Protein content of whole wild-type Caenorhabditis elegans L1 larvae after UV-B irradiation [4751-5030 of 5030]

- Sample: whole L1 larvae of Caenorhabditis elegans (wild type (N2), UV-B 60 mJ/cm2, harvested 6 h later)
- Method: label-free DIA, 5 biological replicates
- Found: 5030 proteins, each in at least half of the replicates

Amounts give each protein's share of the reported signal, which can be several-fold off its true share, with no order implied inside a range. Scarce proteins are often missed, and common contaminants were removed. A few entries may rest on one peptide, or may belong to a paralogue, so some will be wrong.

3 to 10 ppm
gene	protein
C09E7.7	RING-type domain-containing protein
C16D9.1	Apple domain-containing protein
C18D4.6	Transposase
C50F4.8	CPG4 domain-containing protein
CELE_D1086.1	T20D4.11-like domain-containing protein
CELE_D2030.11	Centromere/kinetochore protein zw10 homolog
CELE_EGAP2.1	DDE_Tnp_ISL3 domain-containing protein
CELE_F02H6.3	Dynein regulatory complex protein 10
CELE_F16A11.1	RING finger and SPRY domain-containing protein 1
CELE_F33G12.3	DUF1308 domain-containing protein
CELE_F42G10.1	Peptidase_M13 domain-containing protein
CELE_F52B5.3	Probable ATP-dependent RNA helicase spindle-E
CELE_R01H10.4	Uncharacterized protein
CELE_R07B7.8	Lipase_GDSL domain-containing protein
CELE_T25G12.6	VWFA domain-containing protein
CELE_W05F2.4	Uncharacterized protein
CELE_Y38H6C.20	Protein kinase domain-containing protein
CELE_Y48G10A.6	Secreted protein
CELE_Y48G8AL.7	Origin recognition complex subunit 6
daf-9	3-ketosteroid oxygenase
fbxa-76	F-box A protein
fbxc-2	F-box C protein
hacd-1	Hydroxy-Acyl-CoA Dehydrogenase
mis-12	Human/fission yeast MIS (MInichromosome Stability) homolog
nlp-21	Neuropeptide-Like Protein
rde-2	SH2 domain-containing protein
slc-25a46	SLC (SoLute Carrier) homolog
try-3	TRYpsin-like protease
unc-13	Phorbol ester/diacylglycerol-binding protein unc-13
ztf-8	Zinc finger putative Transcription Factor family

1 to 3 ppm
symbol	protein_name
aakg-5	AMP-Activated protein Kinase Gamma subunit
acs-3	Fatty Acid CoA Synthetase family
alfa-1	ALS/FTD Associated gene homolog
aman-3	Alpha-mannosidase
angl-1	ANGeL-like deadenylase
apc-17	Anaphase Promoting Complex see also mat
asp-12	ASpartyl Protease
atl-1	Serine/threonine-protein kinase ATR
B0491.1	GPI alpha-1,4-mannosyltransferase I, catalytic subunit
best-19	Bestrophin homolog
bris-1	BRag/Iqsec/Schizo related Arf GEF family member
btb-7	BTB (Broad/complex/Tramtrack/Bric a brac) domain protein
C03D6.1	Piwi domain-containing protein
C08H9.16	Protein FRA10AC1 homolog
C09E7.4	HAT C-terminal dimerisation domain-containing protein
C15H9.11	UPAR/Ly6 domain-containing protein
C17H12.10	Ion_trans_2 domain-containing protein
C24G6.2	receptor protein-tyrosine kinase
C25E10.10	TIL domain-containing protein
C26B9.1	PH domain-containing protein
C27A12.9	GPI ethanolamine phosphate transferase 3
C34B4.3	G_PROTEIN_RECEP_F1_2 domain-containing protein
C35A11.4	Major facilitator superfamily (MFS) profile domain-containing protein
C35E7.6	CABIT domain-containing protein
C42C1.4	Vacuolar protein sorting-associated protein 8 central domain-containing protein
C44B11.4	UPF0506 domain-containing protein
C44C1.1	G protein-coupled receptor
C45E5.4	Chondroitin ProteoGlycan
C49A9.4	Cadherin domain-containing protein
C50H2.13	Uncharacterized protein
cat-2	Tyrosine 3-monooxygenase
catp-6	Probable cation-transporting ATPase catp-6
cbp-2	CBP/p300 homolog
CD4.8	SPK domain-containing protein
cdc-6	Cell Division Cycle related
cdt-1	CDT (S. pombe CDC10 Dependent Transcript) homolog
CELE_D1086.2	T20D4.11-like domain-containing protein
CELE_F11E6.4	TIGR04139 family peptide modification target
CELE_F13C5.1	Uncharacterized protein
CELE_F14D2.11	Ubiquitin-like domain-containing protein
CELE_F15B10.3	BTB domain-containing protein
CELE_F15D3.6	PRELI/MSF1 domain-containing protein
CELE_F18A11.2	CRAL-TRIO domain-containing protein
CELE_F23D12.3	SCP domain-containing protein
CELE_F23H11.7	Uncharacterized protein
CELE_F26E4.7	FAS1 domain-containing protein
CELE_F28H6.4	SPK domain-containing protein
CELE_F28H7.2	DeHydrogenases, Short chain
CELE_F34D10.6	ANK_REP_REGION domain-containing protein
CELE_F40G9.5	Uncharacterized protein
CELE_F40H3.1	BTB domain-containing protein
CELE_F41E6.11	Intrinsically Disordered Protein, class C
CELE_F41G3.10	ShKT domain-containing protein
CELE_F43C11.9	Enhanced Nuclear RnaI (RNAi), T. Duchaine
CELE_F43G6.8	RING-type domain-containing protein
CELE_F44G4.3	Uncharacterized protein
CELE_F46H5.4	C2 DOCK-type domain-containing protein
CELE_F49E7.2	Phosphatidylinositol-glycan biosynthesis class X protein
CELE_F52D2.7	Uncharacterized protein
CELE_F54H5.14	Lipid-binding serum glycoprotein C-terminal domain-containing protein
CELE_F55G1.15	Otopetrin-2
CELE_F56E10.1	Pry-1 Interacting and CABIN1 Domain containing
CELE_F59D12.5	COMM domain-containing protein
CELE_H43E16.1	VWFA domain-containing protein
CELE_K01A12.4	Protein quiver
CELE_K01D12.8	Cement protein
CELE_K10D3.4	BPTI/Kunitz inhibitor domain-containing protein
CELE_K10D6.4	Maelstrom domain-containing protein
CELE_K11C4.2	Progestin and adipoQ receptor family member 3-like
CELE_K11D2.1	RCC1 domain-containing protein 1
CELE_K11G12.6	Lipase maturation factor
CELE_M01H9.4	Mediator of RNA polymerase II transcription subunit 7
CELE_M03A1.8	ascorbate ferrireductase (transmembrane)
CELE_R02D5.8	ATP synthase subunit s, mitochondrial
CELE_R02F2.8	Amino acid transporter transmembrane domain-containing protein
CELE_R04E5.8	JmjC domain-containing protein
CELE_R06A4.2	Double-strand telomeric DNA-binding proteins 1
CELE_R11D1.12	Neuropeptide-Like Protein
CELE_T01B6.1	Uncharacterized protein
CELE_T01H3.2	Peroxin/Ferlin domain-containing protein
CELE_T02E1.8	Secreted protein
CELE_T05C12.15	Venom protein
CELE_T05E7.3	WASH complex subunit strumpellin
CELE_T14B4.5	Transmembrane protein
CELE_T22C1.3	GPI transamidase component GAB1
CELE_T23B3.1	Movement protein
CELE_T25D3.4	Major facilitator superfamily (MFS) profile domain-containing protein
CELE_T28D6.4	ANK_REP_REGION domain-containing protein
CELE_W03F9.11	Uncharacterized protein
CELE_W03G9.8	Mitotic spindle organiZing protein (MOZART) homolog
CELE_W07A12.4	BTB domain-containing protein
CELE_Y110A7A.7	Fungal lipase-type domain-containing protein
CELE_Y18D10A.11	Dynein regulatory complex subunit 4
CELE_Y18H1A.2	Uncharacterized protein
CELE_Y23H5B.1	DUF725 domain-containing protein
CELE_Y32H12A.8	WDR59/RTC1-like RING zinc finger domain-containing protein
CELE_Y38C1AA.14	Cytochrome Oxidase Assembly subunits
CELE_Y39A1A.20	Uncharacterized protein
CELE_Y55B1BR.2	AF4/FMR2 C-terminal homology domain-containing protein
CELE_Y55F3AM.5	SPIN90/Ldb17 leucine-rich domain-containing protein
CELE_Y56A3A.16	Rubicon Homology domain-containing protein
CELE_Y60C6A.1	CX domain-containing protein
CELE_Y6D1A.1	Ribonuclease H
CELE_Y73C8C.4	T20D4.11-like domain-containing protein
CELE_Y82E9BR.22	ATP synthase subunit epsilon
CELE_Y97E10AR.2	Gamma-glutamyltransferase
CELE_Y9C12A.1	Tumor protein p53-inducible protein 11
CELE_ZC123.4	Protein kinase domain-containing protein
CELE_ZC395.5	Ovule protein
CELE_ZK669.5	GTP-binding protein Rhes
chaf-1	CHromatin Assembly Factor
clec-218	C-type LECtin
clec-80	C-type LECtin
cpt-5	Carnitine Palmitoyl Transferase
ctl-3	Catalase
cyk-1	CYtoKinesis defect
del-3	DEgenerin Like
ect-2	ECT2 (Mammalian Rho GEF) homolog
eff-1	EFF-1B
elp-1	Echinoderm microtubule-associated protein-like elp-1
ets-6	ETS class transcription factor
F26F2.7	Protein TAPT1 homolog
F28C1.3	Protein phosphatase 1 regulatory subunit 37 homolog
fbxa-167	F-box A protein
fbxa-60	F-box A protein
fbxa-67	F-box A protein
fbxa-77	F-box A protein
fbxa-95	F-box A protein
fipr-1	FIP (Fungus-Induced Protein) Related
gfrp-1	GTP cyclohydrolase I Feedback Regulatory Protein homolog
glb-28	GLoBin related
glb-3	GLoBin related
glb-9	Globin-like protein 9
gld-2	Poly(A) RNA polymerase gld-2
gon-4	GON-4-like protein
gpap-1	Golgi-resident PAp (PAP) 3-Phosphatase homolog
grl-15	GRound-Like (Grd related)
gst-33	Glutathione S-Transferase
him-18	High Incidence of Males (Increased X chromosome loss)
hlh-33	Helix Loop Helix
irk-3	Inward Rectifying K (Potassium) channel family
kap-1	Kinesin-Associated Protein
klp-18	Kinesin-like protein
lgc-30	Ligand-Gated ion Channel
lgc-45	Ligand-Gated ion Channel
madf-1	MADF domain transcription factor
math-4	MATH (Meprin-associated Traf homology) domain containing
math-42	MATH (Meprin-associated Traf homology) domain containing
mex-3	Muscle EXcess
mig-1	Transmembrane receptor
mlt-4	Molting protein MLT-4
mog-4	Probable pre-mRNA-splicing factor ATP-dependent RNA helicase mog-4
mrp-6	Multidrug resistance-associated protein lethal(2)03659
mrt-1	MoRTal germline
ncx-4	Na/Ca eXchangers
nex-4	AnNEXin family
nhr-41	Nuclear hormone receptor family member nhr-41
nhr-70	Nuclear Hormone Receptor family
nhr-80	Nuclear hormone receptor family member nhr-80
nhr-88	Nuclear Hormone Receptor family
nra-3	Nicotinic Receptor Associated
pals-14	Protein containing ALS2cr12 (ALS2CR12) domain
pals-22	Protein containing ALS2cr12 (ALS2CR12) domain
parp-1	Poly [ADP-ribose] polymerase 1
pgs-1	CDP-diacylglycerol--glycerol-3-phosphate 3-phosphatidyltransferase
pisy-1	CDP-diacylglycerol--inositol 3-phosphatidyltransferase
ptc-1	Protein patched homolog 1
ptr-8	PaTched Related family
qui-1	Protein qui-1
rab-19	RAB family
rab-30	RAB family
rad-51	DNA repair protein RAD51 homolog
rad-54	DNA repair and recombination protein RAD54-like
rde-1	RNA interference promoting factor RDE-1
rnp-8	RNP (RRM RNA binding domain) containing
rom-4	RhOMboid (Drosophila) related
rund-1	RUN Domain containing protein
scpl-3	CTD small phosphatase-like protein 3
spsb-1	SPSB (SPry and Socs Box) family
sqv-6	Xylosyltransferase sqv-6
sulp-5	SULfate Permease family
supr-1	SUPpressor of Rpm-1
swt-7	Sugar transporter SWEET
syp-1	Synaptonemal complex protein SYP-1
T16H12.3	Uncharacterized protein T16H12.3
tag-38	sphinganine-1-phosphate aldolase
tbce-1	TuBulin folding Cofactor E homolog
tlp-1	Zinc finger protein tlp-1
trpp-10	TRansport Protein Particle
tsp-7	Tetraspanin
tsp-9	Tetraspanin
ugt-4	UDP-glucuronosyltransferase
unc-49	Ionotropic GABA receptor subunit UNC-49B.1
usp-33	Ubiquitin carboxyl-terminal hydrolase
xpc-1	XPC (Xeroderma Pigmentosum group C) DNA repair gene homolog

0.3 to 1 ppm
symbol	protein_name
arrd-26	ARRestin Domain protein
B0001.2	Uncharacterized protein
C01B4.8	Major facilitator superfamily (MFS) profile domain-containing protein
C05C10.2	Uncharacterized ATP-dependent helicase C05C10.2
C08B6.3	Glycosyltransferase family 92 protein
C16B8.3	Annexin A7
C32D5.11	RING-type domain-containing protein
C33F10.4	Alpha_adaptinC2 domain-containing protein
C38D4.4	HTH OST-type domain-containing protein
CELE_F38H4.10	Mob1/phocein
CELE_F46F11.7	Tenascin
CELE_F54B11.9	CUB domain-containing protein
CELE_F58B4.2	Cytochrome b5 heme-binding domain-containing protein
CELE_K01A2.4	Transmembrane protein
CELE_K05F1.6	Major facilitator superfamily (MFS) profile domain-containing protein
CELE_R02F11.4	Dynein axonemal light chain 1
CELE_R10E8.1	DUF38 domain-containing protein
CELE_T04F3.2	Thyroglobulin type-1 domain-containing protein
CELE_T22D1.17	Col_cuticle_N domain-containing protein
CELE_T23B12.6	BTB domain-containing protein
CELE_Y105E8A.14	E3 ubiquitin-protein ligase
CELE_Y110A2AR.1	Receptor expression-enhancing protein
CELE_Y39A1A.9	Gamma-tubulin complex component
CELE_Y39A1C.1	Transmembrane inner ear
CELE_Y43E12A.2	3CxxC-type domain-containing protein
CELE_ZK1240.1	RING-type domain-containing protein
CELE_ZK1248.13	Uncharacterized protein
dnj-28	DNaJ domain (Prokaryotic heat shock protein)
egl-2	Potassium voltage-gated channel protein eag
fbxa-29	F-box A protein
gcl-1	GCL (Drosophila Germ Cell-Less) homolog
glb-2	GLoBin related
glb-20	GLoBin related
glo-3	GLO-3
hex-4	HEXosaminidase
kel-3	KELch-repeat containing protein
kqt-1	Potassium channel, KvQLT family
mut-14	MUTator
nhr-129	Nuclear Hormone Receptor family
nlp-56	Neuropeptide-Like Protein
nprl-3	GATOR complex protein NPRL3
rde-8	RNase NYN domain-containing protein
rhgf-2	DH domain-containing protein
tag-115	SAC3/GANP/THP3 conserved domain-containing protein
tag-342	Uncharacterized protein
tag-77	FYVE, RhoGEF and PH domain-containing protein tag-77
tbck-1	TBC Kinase homolog
trk-1	TRK (Vertebrate neurotrophin receptor tyrosine kinase) homolog
tyr-6	TYRosinase
ugt-1	UDP-GlucuronosylTransferase
ugt-8	UDP-GlucuronosylTransferase

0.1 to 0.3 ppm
gene	name
B0393.3	F-box domain-containing protein
C24A1.3	Uncharacterized protein
nhr-209	Nuclear hormone receptor family member nhr-209
nhr-246	Nuclear Hormone Receptor family